== Bsdc1 (BSD domain containing 1), Rattus norvegicus [D4A3M7] ==

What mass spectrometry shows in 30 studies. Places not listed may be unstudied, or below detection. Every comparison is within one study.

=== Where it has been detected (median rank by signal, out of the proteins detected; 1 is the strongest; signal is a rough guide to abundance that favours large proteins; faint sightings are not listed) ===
  PC12 cells — #1700 of 3900 (1 study)
  frontal cortex — #2400 of 5800 (2 studies, 1800 to 3000)
  hippocampus — #2900 of 8000 (3 studies, 2900 to 3400)
  nucleus accumbens — #2800 of 5900 (2 studies, 2300 to 3400)
  liver — #2500 of 4600 (3 studies, 2300 to 4400)
  prostate — #2300 of 3900 (1 study)
  cardiomyocytes — #2500 of 4000 (1 study)
  testis — #3000 of 5600 (1 study)
  submandibular gland — #2800 of 4700 (1 study)
  NR8383 cells — #3300 of 6000 (1 study)
  medial prefrontal cortex — #2800 of 4500 (1 study)
  spermatids — #2700 of 4200 (1 study)
  cerebellum molecular layer — #3100 of 5100 (1 study)
  spermatocytes — #2900 of 4300 (1 study)
  INS-1 cells — #3200 of 5000 (1 study)
  cerebellar white matter — #3300 of 4900 (1 study)
  neurointermediate lobe of pituitary — #4100 of 7400 (2 studies, 3900 to 4400)
  primitive heart tube — #4100 of 7100 (1 study)
  bone marrow mesenchymal stromal cells — #4200 of 7300 (1 study)
  spinal cord — #4000 of 6700 (2 studies, 4000 to 4100)
  heart primordium — #4200 of 7200 (1 study)
  kidney tubules — #3900 of 5900 (1 study)
  kidney — #4500 of 7600 (2 studies, 3900 to 5100)
  heart — #4300 of 6500 (2 studies, 4300 to 4400)
  INS-1E cells — #5900 of 10000 (1 study)

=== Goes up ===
  angiotumoroid (tumor cells plus microvascular fragments) vs tumor cell spheroid — angiotumoroids of primary rat breast tumor cells co-cultured with adipose-derived microvascular fragments in low-attachment culture vs spheroids of primary rat breast tumor cells grown in low-attachment culture — 2.5-fold (n=4)